Title: PI 22:6_18:0

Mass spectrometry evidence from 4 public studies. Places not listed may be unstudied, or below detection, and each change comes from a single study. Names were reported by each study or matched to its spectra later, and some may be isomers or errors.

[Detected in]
* U2OS cells (Homo sapiens) | 1 study
* liver (Mus musculus) | 1 study
* brain (Mus musculus) | 1 study
* optic chiasm (Xenopus laevis) | 1 study
* optic tectum (Xenopus laevis) | 1 study

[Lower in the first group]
* low-fiber purified diet vs chow, both with anti-PD-1 [serum of female C57BL/6J mice bearing subcutaneous tumors]: 1.6-fold (n=8)
* dimerizer (24 h) vs untreated [human U2OS osteosarcoma cells expressing Dmr-PERK]: 1.5-fold (n=3)